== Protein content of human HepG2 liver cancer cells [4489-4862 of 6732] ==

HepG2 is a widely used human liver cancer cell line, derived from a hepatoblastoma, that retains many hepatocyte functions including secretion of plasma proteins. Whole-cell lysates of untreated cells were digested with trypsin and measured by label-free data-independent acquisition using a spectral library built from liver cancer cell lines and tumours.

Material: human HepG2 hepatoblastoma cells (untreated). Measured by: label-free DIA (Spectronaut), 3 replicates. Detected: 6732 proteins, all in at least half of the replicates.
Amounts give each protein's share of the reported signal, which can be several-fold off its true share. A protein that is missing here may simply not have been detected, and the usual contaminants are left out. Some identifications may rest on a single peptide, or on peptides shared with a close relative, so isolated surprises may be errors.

Rank	Gene name	Protein id	Description	Share (ppm)	Found in
4489	TPMT	P51580	Thiopurine S-methyltransferase	17	3/3
4490	TMEM87B	Q96K49	Transmembrane protein 87B	17	3/3
4491	PPP6C	O00743	Serine/threonine-protein phosphatase 6 catalytic subunit	17	3/3
4492	G6PC1	P35575	Glucose-6-phosphatase catalytic subunit 1	17	3/3
4493	NQO2	P16083	Ribosyldihydronicotinamide dehydrogenase [quinone]	17	3/3
4494	XRCC4	Q13426	DNA repair protein XRCC4	17	3/3
4495	THNSL1	Q8IYQ7	Threonine synthase-like 1	17	3/3
4496	RBM5	P52756	RNA-binding protein 5	17	3/3
4497	HEATR3	Q7Z4Q2	HEAT repeat-containing protein 3	17	3/3
4498	PTPN2	P17706	Tyrosine-protein phosphatase non-receptor type 2	17	3/3
4499	UBE2D1/UBE2D4	P51668	Ubiquitin-conjugating enzyme E2 D1	17	3/3
4500	ACSM3	Q53FZ2	Acyl-coenzyme A synthetase ACSM3, mitochondrial	17	3/3
4501	DPY19L1	Q2PZI1	Protein C-mannosyl-transferase DPY19L1	17	3/3
4502	NT5DC3	Q86UY8	5'-nucleotidase domain-containing protein 3	17	3/3
4503	XPO4	Q9C0E2	Exportin-4	17	3/3
4504	ENDOG	Q14249	Endonuclease G, mitochondrial	17	3/3
4505	ICMT	O60725	Protein-S-isoprenylcysteine O-methyltransferase	17	3/3
4506	ARMC8	Q8IUR7	Armadillo repeat-containing protein 8	17	3/3
4507	YIPF1	Q9Y548	Protein YIPF1	17	3/3
4508	MDP1	Q86V88	Magnesium-dependent phosphatase 1	17	3/3
4509	PLEKHA2	Q9HB19	Pleckstrin homology domain-containing family A member 2	17	3/3
4510	CNOT7	Q9UIV1	CCR4-NOT transcription complex subunit 7	17	3/3
4511	DYM	Q7RTS9	Dymeclin	17	3/3
4512	PRIM2	P49643	DNA primase large subunit	17	3/3
4513	EGLN1	Q9GZT9	Egl nine homolog 1	17	3/3
4514	SDF2	Q99470	Stromal cell-derived factor 2	17	3/3
4515	GLUL	P15104	Glutamine synthetase	17	3/3
4516	NFKB1	P19838	Nuclear factor NF-kappa-B p105 subunit	17	3/3
4517	ALKBH6	Q3KRA9	Probable RNA/DNA demethylase ALKBH6	17	3/3
4518	PAK4	O96013	Serine/threonine-protein kinase PAK 4	17	3/3
4519	HTATSF1	O43719	17S U2 SnRNP complex component HTATSF1	17	3/3
4520	MRM3	Q9HC36	rRNA methyltransferase 3, mitochondrial	17	3/3
4521	ARL2BP	Q9Y2Y0	ADP-ribosylation factor-like protein 2-binding protein	17	3/3
4522	SLC20A2	Q08357	Sodium-dependent phosphate transporter 2	17	3/3
4523	DPP10	Q8N608	Inactive dipeptidyl peptidase 10	17	3/3
4524	GIT2	Q14161	ARF GTPase-activating protein GIT2	17	3/3
4525	LPGAT1	Q92604	Acyl-CoA:lysophosphatidylglycerol acyltransferase 1	17	3/3
4526	ADI1	Q9BV57	Acireductone dioxygenase	17	3/3
4527	NOA1	Q8NC60	Nitric oxide-associated protein 1	17	3/3
4528	CMBL	Q96DG6	Carboxymethylenebutenolidase homolog	17	3/3
4529	CDC34	P49427	Ubiquitin-conjugating enzyme E2 R1	17	3/3
4530	TMEM259	Q4ZIN3	Membralin	17	3/3
4531	ZDHHC4	Q9NPG8	Palmitoyltransferase ZDHHC4	17	3/3
4532	CRELD2	Q6UXH1	Protein disulfide isomerase CRELD2	17	3/3
4533	VPS26B	Q4G0F5	Vacuolar protein sorting-associated protein 26B	17	3/3
4534	IQSEC1	Q6DN90	IQ motif and SEC7 domain-containing protein 1	17	3/3
4535	BRMS1L	Q5PSV4	Breast cancer metastasis-suppressor 1-like protein	17	3/3
4536	PNPLA2	Q96AD5	Patatin-like phospholipase domain-containing protein 2	17	3/3
4537	IL1RAP	Q9NPH3	Interleukin-1 receptor accessory protein	17	3/3
4538	COQ7	Q99807	NADPH-dependent 3-demethoxyubiquinone 3-hydroxylase, mitochondrial	17	3/3
4539	PTPRM	P28827	Receptor-type tyrosine-protein phosphatase mu	17	3/3
4540	ANAPC1	Q9H1A4	Anaphase-promoting complex subunit 1	17	3/3
4541	DHFR	P00374	Dihydrofolate reductase	17	3/3
4542	SFN	P31947	14-3-3 protein sigma	17	3/3
4543	TBC1D22A	Q8WUA7	TBC1 domain family member 22A	17	3/3
4544	PATL1	Q86TB9	Protein PAT1 homolog 1	17	3/3
4545	BEND3	Q5T5X7	BEN domain-containing protein 3	17	3/3
4546	WDR45B	Q5MNZ6	WD repeat domain phosphoinositide-interacting protein 3	17	3/3
4547	ENTPD6	O75354	Ectonucleoside triphosphate diphosphohydrolase 6	17	3/3
4548	RPUSD2	Q8IZ73	Pseudouridylate synthase RPUSD2	17	3/3
4549	SUMF1	Q8NBK3	Formylglycine-generating enzyme	17	3/3
4550	GPR107	Q5VW38	Protein GPR107	17	3/3
4551	ENO3	P13929	Beta-enolase	17	3/3
4552	ARPP19	P56211	cAMP-regulated phosphoprotein 19	17	3/3
4553	SEC22A	Q96IW7	Vesicle-trafficking protein SEC22a	17	3/3
4554	GMPR2	Q9P2T1	GMP reductase 2	17	3/3
4555	MTSS2	Q765P7	Protein MTSS 2	17	3/3
4556	NSMCE3	Q96MG7	Non-structural maintenance of chromosomes element 3 homolog	17	3/3
4557	ANKRD54	Q6NXT1	Ankyrin repeat domain-containing protein 54	17	3/3
4558	TRIM56	Q9BRZ2	E3 ubiquitin-protein ligase TRIM56	17	3/3
4559	EXTL2	Q9UBQ6	Exostosin-like 2	17	3/3
4560	GTF2H1	P32780	General transcription factor IIH subunit 1	17	3/3
4561	ABHD16A	O95870	Phosphatidylserine lipase ABHD16A	17	3/3
4562	APOBEC3B	Q9UH17	DNA dC->dU-editing enzyme APOBEC-3B	17	3/3
4563	TDP1	Q9NUW8	Tyrosyl-DNA phosphodiesterase 1	17	3/3
4564	GLCE	O94923	D-glucuronyl C5-epimerase	17	3/3
4565	KNL1	Q8NG31	Outer kinetochore KNL1 complex subunit KNL1	17	3/3
4566	FAM118B	Q9BPY3	Protein FAM118B	17	3/3
4567	HDHD2	Q9H0R4	Haloacid dehalogenase-like hydrolase domain-containing protein 2	17	3/3
4568	FN3KRP	Q9HA64	Ketosamine-3-kinase	17	3/3
4569	MATN3	O15232	Matrilin-3	17	3/3
4570	GPATCH4	Q5T3I0	G patch domain-containing protein 4	17	3/3
4571	STAT5B	P51692	Signal transducer and activator of transcription 5B	17	3/3
4572	NCK1	P16333	SH2/SH3 adapter protein NCK1	17	3/3
4573	SPAST	Q9UBP0	Spastin	17	3/3
4574	EXOC5	O00471	Exocyst complex component 5	17	3/3
4575	ATR	Q13535	Serine/threonine-protein kinase ATR	17	3/3
4576	ABCF2	Q9UG63	ATP-binding cassette sub-family F member 2	17	3/3
4577	ZNF574	Q6ZN55	Zinc finger protein 574	17	3/3
4578	CUL1	Q13616	Cullin-1	17	3/3
4579	GXYLT1	Q4G148	Glucoside xylosyltransferase 1	17	3/3
4580	ACOX3	O15254	Peroxisomal acyl-coenzyme A oxidase 3	17	3/3
4581	SLC6A14	Q9UN76	Sodium- and chloride-dependent neutral and basic amino acid transporter B(0+)	17	3/3
4582	CXCL16	Q9H2A7	C-X-C motif chemokine 16	17	3/3
4583	TBK1	Q9UHD2	Serine/threonine-protein kinase TBK1	17	3/3
4584	TRIM11	Q96F44	E3 ubiquitin-protein ligase TRIM11	17	3/3
4585	UGT1A6	P19224	UDP-glucuronosyltransferase 1A6	17	3/3
4586	HAX1	O00165	HCLS1-associated protein X-1	17	3/3
4587	MAPK9	P45984	Mitogen-activated protein kinase 9	17	3/3
4588	VPS18	Q9P253	Vacuolar protein sorting-associated protein 18 homolog	17	3/3
4589	LRRC8E	Q6NSJ5	Volume-regulated anion channel subunit LRRC8E	17	3/3
4590	GNPTG	Q9UJJ9	N-acetylglucosamine-1-phosphotransferase subunit gamma	16	3/3
4591	MRPL33	O75394	Large ribosomal subunit protein bL33m	16	3/3
4592	CSTB	P04080	Cystatin-B	16	3/3
4593	MED14	O60244	Mediator of RNA polymerase II transcription subunit 14	16	3/3
4594	CRLF1	O75462	Cytokine receptor-like factor 1	16	3/3
4595	NMT2	O60551	Glycylpeptide N-tetradecanoyltransferase 2	16	3/3
4596	OVCA2	Q8WZ82	Esterase OVCA2	16	3/3
4597	P2RX4	Q99571	P2X purinoceptor 4	16	3/3
4598	VCPIP1	Q96JH7	Deubiquitinating protein VCPIP1	16	3/3
4599	PNPLA4	P41247	Patatin-like phospholipase domain-containing protein 4	16	3/3
4600	WNK1	Q9H4A3	Serine/threonine-protein kinase WNK1	16	3/3
4601	PNISR	Q8TF01	Arginine/serine-rich protein PNISR	16	3/3
4602	LANCL2	Q9NS86	LanC-like protein 2	16	3/3
4603	FARS2	O95363	Phenylalanine--tRNA ligase, mitochondrial	16	3/3
4604	DNTTIP1	Q9H147	Deoxynucleotidyltransferase terminal-interacting protein 1	16	3/3
4605	ERBIN	Q96RT1	Erbin	16	3/3
4606	PPP6R3	Q5H9R7	Serine/threonine-protein phosphatase 6 regulatory subunit 3	16	3/3
4607	SPAG7	O75391	Sperm-associated antigen 7	16	3/3
4608	SCAP	Q12770	Sterol regulatory element-binding protein cleavage-activating protein	16	3/3
4609	SEC14L1	Q92503	SEC14-like protein 1	16	3/3
4610	MTRF1	O75570	Peptide chain release factor 1, mitochondrial	16	3/3
4611	FIBP	O43427	Acidic fibroblast growth factor intracellular-binding protein	16	3/3
4612	GCC2	Q8IWJ2	GRIP and coiled-coil domain-containing protein 2	16	3/3
4613	PPP1R21	Q6ZMI0	Protein phosphatase 1 regulatory subunit 21	16	3/3
4614	UBR7	Q8N806	Putative E3 ubiquitin-protein ligase UBR7	16	3/3
4615	LPCAT4	Q643R3	Lysophospholipid acyltransferase LPCAT4	16	3/3
4616	MRPL32	Q9BYC8	Large ribosomal subunit protein bL32m	16	3/3
4617	LRCH3	Q96II8	DISP complex protein LRCH3	16	3/3
4618	CTDSPL2	Q05D32	CTD small phosphatase-like protein 2	16	3/3
4619	PIGN	O95427	GPI ethanolamine phosphate transferase 1	16	3/3
4620	CORO7	P57737	Coronin-7	16	3/3
4621	AGR2	O95994	Anterior gradient protein 2 homolog	16	3/3
4622	GNPAT	O15228	Dihydroxyacetone phosphate acyltransferase	16	3/3
4623	AMDHD2	Q9Y303	N-acetylglucosamine-6-phosphate deacetylase	16	3/3
4624	GRIPAP1	Q4V328	GRIP1-associated protein 1	16	3/3
4625	OARD1	Q9Y530	ADP-ribose glycohydrolase OARD1	16	3/3
4626	ARRB2	P32121	Beta-arrestin-2	16	3/3
4627	RPP40	O75818	Ribonuclease P protein subunit p40	16	3/3
4628	SYNE3	Q6ZMZ3	Nesprin-3	16	3/3
4629	ZCCHC4	Q9H5U6	rRNA N(6)-adenosine-methyltransferase ZCCHC4	16	3/3
4630	TMEM179B	Q7Z7N9	Transmembrane protein 179B	16	3/3
4631	EXOC2	Q96KP1	Exocyst complex component 2	16	3/3
4632	PARL	Q9H300	Presenilin-associated rhomboid-like protein, mitochondrial	16	3/3
4633	ALDH1L1	O75891	Cytosolic 10-formyltetrahydrofolate dehydrogenase	16	3/3
4634	CCN1	O00622	CCN family member 1	16	3/3
4635	DHX36	Q9H2U1	ATP-dependent DNA/RNA helicase DHX36	16	3/3
4636	SMYD2	Q9NRG4	N-lysine methyltransferase SMYD2	16	3/3
4637	VPS50	Q96JG6	Syndetin	16	3/3
4638	ARID4A	P29374	AT-rich interactive domain-containing protein 4A	16	3/3
4639	DAB2IP	Q5VWQ8	Disabled homolog 2-interacting protein	16	3/3
4640	PEX3	P56589	Peroxisomal biogenesis factor 3	16	3/3
4641	KIF1C	O43896	Kinesin-like protein KIF1C	16	3/3
4642	CLP1	Q92989	Polyribonucleotide 5'-hydroxyl-kinase Clp1	16	3/3
4643	SLC30A6	Q6NXT4	Zinc transporter 6	16	3/3
4644	COX7C	P15954	Cytochrome c oxidase subunit 7C, mitochondrial	16	3/3
4645	VPS52	Q8N1B4	Vacuolar protein sorting-associated protein 52 homolog	16	3/3
4646	ITFG1	Q8TB96	T-cell immunomodulatory protein	16	3/3
4647	CANT1	Q8WVQ1	Soluble calcium-activated nucleotidase 1	16	3/3
4648	CHAF1B	Q13112	Chromatin assembly factor 1 subunit B	16	3/3
4649	PPM1H	Q9ULR3	Protein phosphatase 1H	16	3/3
4650	TMLHE	Q9NVH6	Trimethyllysine dioxygenase, mitochondrial	16	3/3
4651	DHTKD1	Q96HY7	2-oxoadipate dehydrogenase complex component E1	16	3/3
4652	YRDC	Q86U90	Threonylcarbamoyl-AMP synthase	16	3/3
4653	EPN3	Q9H201	Epsin-3	16	3/3
4654	RAB3D	O95716	Ras-related protein Rab-3D	16	3/3
4655	DPP8	Q6V1X1	Dipeptidyl peptidase 8	16	3/3
4656	CENPC	Q03188	Centromere protein C	16	3/3
4657	OBSL1	O75147	Obscurin-like protein 1	16	3/3
4658	KGD4	P82909	Alpha-ketoglutarate dehydrogenase component 4	16	3/3
4659	FADS3	Q9Y5Q0	Fatty acid desaturase 3	16	3/3
4660	RAB4B	P61018	Ras-related protein Rab-4B	16	3/3
4661	SLC12A2	P55011	Solute carrier family 12 member 2	16	3/3
4662	EMC8	O43402	ER membrane protein complex subunit 8	16	3/3
4663	TAX1BP3	O14907	Tax1-binding protein 3	16	3/3
4664	VPS72	Q15906	Vacuolar protein sorting-associated protein 72 homolog	16	3/3
4665	VAC14	Q08AM6	Protein VAC14 homolog	16	3/3
4666	TMEM186	Q96B77	Transmembrane protein 186	16	3/3
4667	CCNH	P51946	Cyclin-H	16	3/3
4668	TENT4B	Q8NDF8	Terminal nucleotidyltransferase 4B	16	3/3
4669	PGS1	Q32NB8	CDP-diacylglycerol--glycerol-3-phosphate 3-phosphatidyltransferase, mitochondrial	16	3/3
4670	FNBP1L	Q5T0N5	Formin-binding protein 1-like	16	3/3
4671	PRKCZ	Q05513	Protein kinase C zeta type	16	3/3
4672	SEC23B	Q15437	Protein transport protein Sec23B	16	3/3
4673	INTS15	Q96N11	Integrator complex subunit 15	16	3/3
4674	HBS1L	Q9Y450	HBS1-like protein	16	3/3
4675	DOCK4	Q8N1I0	Dedicator of cytokinesis protein 4	16	3/3
4676	TRAPPC13	A5PLN9	Trafficking protein particle complex subunit 13	16	3/3
4677	SGF29	Q96ES7	SAGA-associated factor 29	16	3/3
4678	CYBC1	Q9BQA9	Cytochrome b-245 chaperone 1	16	3/3
4679	KIDINS220	Q9ULH0	Kinase D-interacting substrate of 220 kDa	16	3/3
4680	FERMT3	Q86UX7	Fermitin family homolog 3	16	3/3
4681	PGGT1B	P53609	Geranylgeranyl transferase type-1 subunit beta	16	3/3
4682	AP1S3	Q96PC3	AP-1 complex subunit sigma-3	16	3/3
4683	GALK2	Q01415	N-acetylgalactosamine kinase	16	3/3
4684	PARD6B	Q9BYG5	Partitioning defective 6 homolog beta	16	3/3
4685	SP3	Q02447	Transcription factor Sp3	16	3/3
4686	GGT7	Q9UJ14	Glutathione hydrolase 7	16	3/3
4687	EXOC6	Q8TAG9	Exocyst complex component 6	16	3/3
4688	ZDHHC5	Q9C0B5	Palmitoyltransferase ZDHHC5	16	3/3
4689	NFAT5	O94916	Nuclear factor of activated T-cells 5	16	3/3
4690	ATP7B	P35670	Copper-transporting ATPase 2	16	3/3
4691	PBK	Q96KB5	Lymphokine-activated killer T-cell-originated protein kinase	16	3/3
4692	MSL1	Q68DK7	Male-specific lethal 1 homolog	16	3/3
4693	PPM1F	P49593	Protein phosphatase 1F	16	3/3
4694	MTFR1	Q15390	Mitochondrial fission regulator 1	16	3/3
4695	SIRT2	Q8IXJ6	NAD-dependent protein deacetylase sirtuin-2	16	3/3
4696	AAK1	Q2M2I8	AP2-associated protein kinase 1	16	3/3
4697	TBC1D23	Q9NUY8	TBC1 domain family member 23	16	3/3
4698	POGLUT2	Q6UW63	Protein O-glucosyltransferase 2	16	3/3
4699	ITPK1	Q13572	Inositol-tetrakisphosphate 1-kinase	16	3/3
4700	UNC13D	Q70J99	Protein unc-13 homolog D	16	3/3
4701	TMEM237	Q96Q45	Transmembrane protein 237	16	3/3
4702	RIOX2	Q8IUF8	Ribosomal oxygenase 2	16	3/3
4703	MAFK	O60675	Transcription factor MafK	16	3/3
4704	KHNYN	O15037	Protein KHNYN	16	3/3
4705	TMEM9	Q9P0T7	Proton-transporting V-type ATPase complex assembly regulator TMEM9	16	3/3
4706	NFKBIL1	Q9UBC1	NF-kappa-B inhibitor-like protein 1	16	3/3
4707	RNF128	Q8TEB7	E3 ubiquitin-protein ligase RNF128	16	3/3
4708	PRR14	Q9BWN1	Proline-rich protein 14	16	3/3
4709	MEST	Q5EB52	Mesoderm-specific transcript homolog protein	16	3/3
4710	TSEN34	Q9BSV6	tRNA-splicing endonuclease subunit Sen34	16	3/3
4711	EPN2	O95208	Epsin-2	16	3/3
4712	GSDME	O60443	Gasdermin-E	16	3/3
4713	EPHX2	P34913	Bifunctional epoxide hydrolase 2	16	3/3
4714	RAB11FIP5	Q9BXF6	Rab11 family-interacting protein 5	16	3/3
4715	PRXL2B	Q8TBF2	Prostamide/prostaglandin F synthase	16	3/3
4716	UBP1	Q9NZI7	Upstream-binding protein 1	16	3/3
4717	TSPYL1	Q9H0U9	Testis-specific Y-encoded-like protein 1	16	3/3
4718	UHRF2	Q96PU4	E3 ubiquitin-protein ligase UHRF2	16	3/3
4719	CEP131	Q9UPN4	Centrosomal protein of 131 kDa	16	3/3
4720	WDR81	Q562E7	WD repeat-containing protein 81	16	3/3
4721	PALS1	Q8N3R9	Protein PALS1	16	3/3
4722	HMBS	P08397	Porphobilinogen deaminase	16	3/3
4723	HTD2	P86397	Hydroxyacyl-thioester dehydratase type 2, mitochondrial	16	3/3
4724	COMMD10	Q9Y6G5	COMM domain-containing protein 10	16	3/3
4725	TMPPE	Q6ZT21	Transmembrane protein with metallophosphoesterase domain	16	3/3
4726	PDCL3	Q9H2J4	Phosducin-like protein 3	16	3/3
4727	TBPL1	P62380	TATA box-binding protein-like 1	16	3/3
4728	BHLHE40	O14503	Class E basic helix-loop-helix protein 40	16	3/3
4729	ACAP2	Q15057	Arf-GAP with coiled-coil, ANK repeat and PH domain-containing protein 2	16	3/3
4730	ITPRID2	P28290	Protein ITPRID2	15	3/3
4731	FCF1	Q9Y324	rRNA-processing protein FCF1 homolog	15	3/3
4732	LAMTOR5	O43504	Ragulator complex protein LAMTOR5	15	3/3
4733	GEMIN6	Q8WXD5	Gem-associated protein 6	15	3/3
4734	OGFOD3	Q6PK18	2-oxoglutarate and iron-dependent oxygenase domain-containing protein 3	15	3/3
4735	UQCC4	Q4G0I0	Ubiquinol-cytochrome c reductase complex assembly factor 4	15	3/3
4736	RBMX2	Q9Y388	RNA-binding motif protein, X-linked 2	15	3/3
4737	FANCD2	Q9BXW9	Fanconi anemia group D2 protein	15	3/3
4738	TXLNG	Q9NUQ3	Gamma-taxilin	15	3/3
4739	GLMN	Q92990	Glomulin	15	3/3
4740	MFSD5	Q6N075	Molybdate-anion transporter	15	3/3
4741	RBKS	Q9H477	Ribokinase	15	3/3
4742	SETD6	Q8TBK2	N-lysine methyltransferase SETD6	15	3/3
4743	TTC33	Q6PID6	Tetratricopeptide repeat protein 33	15	3/3
4744	ANAPC4	Q9UJX5	Anaphase-promoting complex subunit 4	15	3/3
4745	TXNDC9	O14530	Thioredoxin domain-containing protein 9	15	3/3
4746	AFG1L	Q8WV93	AFG1-like ATPase	15	3/3
4747	RBBP9	O75884	Serine hydrolase RBBP9	15	3/3
4748	RMND5A	Q9H871	E3 ubiquitin-protein transferase RMND5A	15	3/3
4749	FKRP	Q9H9S5	Ribitol 5-phosphate transferase FKRP	15	3/3
4750	PDLIM3	Q53GG5	PDZ and LIM domain protein 3	15	3/3
4751	NUDT2	P50583	Bis(5'-nucleosyl)-tetraphosphatase [asymmetrical]	15	3/3
4752	GSTA1/GSTA2	P08263	Glutathione S-transferase A1	15	3/3
4753	ACSM2A	Q08AH3	Acyl-coenzyme A synthetase ACSM2A, mitochondrial	15	3/3
4754	FAM20B	O75063	Glycosaminoglycan xylosylkinase	15	3/3
4755	ERAP2	Q6P179	Endoplasmic reticulum aminopeptidase 2	15	3/3
4756	PSMB9	P28065	Proteasome subunit beta type-9	15	3/3
4757	OTUD6B	Q8N6M0	Deubiquitinase OTUD6B	15	3/3
4758	KCMF1	Q9P0J7	E3 ubiquitin-protein ligase KCMF1	15	3/3
4759	GGCT	O75223	Gamma-glutamylcyclotransferase	15	3/3
4760	TAGLN	Q01995	Transgelin	15	3/3
4761	RANBP10	Q6VN20	Ran-binding protein 10	15	3/3
4762	HELLS	Q9NRZ9	Lymphoid-specific helicase	15	3/3
4763	TSPAN6	O43657	Tetraspanin-6	15	3/3
4764	CYFIP2	Q96F07	Cytoplasmic FMR1-interacting protein 2	15	3/3
4765	BRD2	P25440	Bromodomain-containing protein 2	15	3/3
4766	TAOK1	Q7L7X3	Serine/threonine-protein kinase TAO1	15	3/3
4767	C11orf54	Q9H0W9	Ester hydrolase C11orf54	15	3/3
4768	CIAO2A	Q9H5X1	Cytosolic iron-sulfur assembly component 2A	15	3/3
4769	CEP44	Q9C0F1	Centrosomal protein of 44 kDa	15	3/3
4770	CENPU	Q71F23	Centromere protein U	15	2/3
4771	KIF11	P52732	Kinesin-like protein KIF11	15	3/3
4772	NDUFAF1	Q9Y375	Complex I intermediate-associated protein 30, mitochondrial	15	3/3
4773	GINS2	Q9Y248	DNA replication complex GINS protein PSF2	15	3/3
4774	GOLGA4	Q13439	Golgin subfamily A member 4	15	3/3
4775	SH3PXD2A	Q5TCZ1	SH3 and PX domain-containing protein 2A	15	3/3
4776	WDR6	Q9NNW5	tRNA (34-2'-O)-methyltransferase regulator WDR6	15	3/3
4777	PPM1A	P35813	Protein phosphatase 1A	15	3/3
4778	POLR3C	Q9BUI4	DNA-directed RNA polymerase III subunit RPC3	15	3/3
4779	POLR3GL	Q9BT43	DNA-directed RNA polymerase III subunit RPC7-like	15	3/3
4780	TDRKH	Q9Y2W6	Tudor and KH domain-containing protein	15	3/3
4781	PSMG4	Q5JS54	Proteasome assembly chaperone 4	15	3/3
4782	ABCG2	Q9UNQ0	Broad substrate specificity ATP-binding cassette transporter ABCG2	15	3/3
4783	PURB	Q96QR8	Transcriptional regulator protein Pur-beta	15	3/3
4784	TARBP2	Q15633	RISC-loading complex subunit TARBP2	15	3/3
4785	GTF2E2	P29084	Transcription initiation factor IIE subunit beta	15	3/3
4786	GSE1	Q14687	Genetic suppressor element 1	15	3/3
4787	PEX19	P40855	Peroxisomal biogenesis factor 19	15	3/3
4788	AAMP	Q13685	Angio-associated migratory cell protein	15	3/3
4789	STAT2	P52630	Signal transducer and activator of transcription 2	15	3/3
4790	CLGN	O14967	Calmegin	15	3/3
4791	KLHL36	Q8N4N3	Kelch-like protein 36	15	3/3
4792	JAK1	P23458	Tyrosine-protein kinase JAK1	15	3/3
4793	ARMC6	Q6NXE6	Armadillo repeat-containing protein 6	15	3/3
4794	GABARAPL2	P60520	Gamma-aminobutyric acid receptor-associated protein-like 2	15	3/3
4795	PXMP2	Q9NR77	Peroxisomal membrane protein 2	15	3/3
4796	PIP5K1A	Q99755	Phosphatidylinositol 4-phosphate 5-kinase type-1 alpha	15	3/3
4797	PACS1	Q6VY07	Phosphofurin acidic cluster sorting protein 1	15	3/3
4798	CHST13	Q8NET6	Carbohydrate sulfotransferase 13	15	3/3
4799	ETNK1	Q9HBU6	Ethanolamine kinase 1	15	3/3
4800	FADS2	O95864	Acyl-CoA 6-desaturase	15	3/3
4801	PXN	P49023	Paxillin	15	3/3
4802	MINDY3	Q9H8M7	Ubiquitin carboxyl-terminal hydrolase MINDY-3	15	3/3
4803	NFATC2	Q13469	Nuclear factor of activated T-cells, cytoplasmic 2	15	3/3
4804	MPRIP	Q6WCQ1	Myosin phosphatase Rho-interacting protein	15	3/3
4805	IRF3	Q14653	Interferon regulatory factor 3	15	3/3
4806	SAMD1	Q6SPF0	Sterile alpha motif domain-containing protein 1	15	3/3
4807	MYO19	Q96H55	Unconventional myosin-XIX	15	3/3
4808	BST2	Q10589	Bone marrow stromal antigen 2	15	3/3
4809	STRN4	Q9NRL3	Striatin-4	15	3/3
4810	CARMIL1	Q5VZK9	F-actin-uncapping protein LRRC16A	15	3/3
4811	SLC19A1	P41440	Reduced folate transporter	15	3/3
4812	VTI1B	Q9UEU0	Vesicle transport through interaction with t-SNAREs homolog 1B	15	3/3
4813	AMFR	Q9UKV5	E3 ubiquitin-protein ligase AMFR	15	3/3
4814	MTRF1L	Q9UGC7	Peptide chain release factor 1-like, mitochondrial	15	3/3
4815	SH3BP4	Q9P0V3	SH3 domain-binding protein 4	15	3/3
4816	PRSS8	Q16651	Prostasin	15	3/3
4817	CNOT6L	Q96LI5	CCR4-NOT transcription complex subunit 6-like	15	3/3
4818	MLYCD	O95822	Malonyl-CoA decarboxylase, mitochondrial	15	3/3
4819	RNASEH2B	Q5TBB1	Ribonuclease H2 subunit B	15	3/3
4820	FOXP1	Q9H334	Forkhead box protein P1	15	3/3
4821	ADGRE5	P48960	Adhesion G protein-coupled receptor E5	15	3/3
4822	CHMP3	Q9Y3E7	Charged multivesicular body protein 3	15	3/3
4823	PIK3C3	Q8NEB9	Phosphatidylinositol 3-kinase catalytic subunit type 3	15	3/3
4824	PIKFYVE	Q9Y2I7	1-phosphatidylinositol 3-phosphate 5-kinase	15	3/3
4825	GNL2	Q13823	Nucleolar GTP-binding protein 2	15	3/3
4826	SPARC	P09486	SPARC	15	3/3
4827	FBXO38	Q6PIJ6	F-box only protein 38	15	3/3
4828	PTGFRN	Q9P2B2	Prostaglandin F2 receptor negative regulator	15	3/3
4829	TTC9C	Q8N5M4	Tetratricopeptide repeat protein 9C	15	3/3
4830	CRYZL1	O95825	Quinone oxidoreductase-like protein 1	15	3/3
4831	ARHGEF5	Q12774	Rho guanine nucleotide exchange factor 5	15	3/3
4832	LCMT1	Q9UIC8	Leucine carboxyl methyltransferase 1	15	3/3
4833	RNF170	Q96K19	E3 ubiquitin-protein ligase RNF170	15	3/3
4834	SIL1	Q9H173	Nucleotide exchange factor SIL1	15	3/3
4835	DTD2	Q96FN9	D-aminoacyl-tRNA deacylase 2	15	3/3
4836	SLC25A46	Q96AG3	Mitochondrial outer membrane protein SLC25A46	15	3/3
4837	PPTC7	Q8NI37	Protein phosphatase PTC7 homolog	15	3/3
4838	S100A4	P26447	Protein S100-A4	15	3/3
4839	VPS53	Q5VIR6	Vacuolar protein sorting-associated protein 53 homolog	15	3/3
4840	FEZ2	Q9UHY8	Fasciculation and elongation protein zeta-2	15	3/3
4841	SHB	Q15464	SH2 domain-containing adapter protein B	15	3/3
4842	CLDN12	P56749	Claudin-12	15	3/3
4843	ABCF3	Q9NUQ8	ATP-binding cassette sub-family F member 3	15	3/3
4844	GDAP2	Q9NXN4	Ganglioside-induced differentiation-associated protein 2	14	3/3
4845	RNASEH2A	O75792	Ribonuclease H2 subunit A	14	3/3
4846	POMK	Q9H5K3	Protein O-mannose kinase	14	3/3
4847	OXCT1	P55809	Succinyl-CoA:3-ketoacid coenzyme A transferase 1, mitochondrial	14	3/3
4848	ELL	P55199	RNA polymerase II elongation factor ELL	14	3/3
4849	SWAP70	Q9UH65	Switch-associated protein 70	14	3/3
4850	ERC1	Q8IUD2	ELKS/Rab6-interacting/CAST family member 1	14	3/3
4851	PROCR	Q9UNN8	Endothelial protein C receptor	14	3/3
4852	TBCC	Q15814	Tubulin-specific chaperone C	14	3/3
4853	ORMDL2	Q53FV1	ORM1-like protein 2	14	3/3
4854	IPO11	Q9UI26	Importin-11	14	3/3
4855	SMG9	Q9H0W8	Nonsense-mediated mRNA decay factor SMG9	14	3/3
4856	PXDNL	A1KZ92	Probable oxidoreductase PXDNL	14	3/3
4857	ANKS1A	Q92625	Ankyrin repeat and SAM domain-containing protein 1A	14	3/3
4858	LSM14B	Q9BX40	Protein LSM14 homolog B	14	3/3
4859	XYLT2	Q9H1B5	Xylosyltransferase 2	14	3/3
4860	HIRA	P54198	Protein HIRA	14	3/3
4861	KANK4	Q5T7N3	KN motif and ankyrin repeat domain-containing protein 4	14	3/3
4862	TMEM147	Q9BVK8	BOS complex subunit TMEM147	14	3/3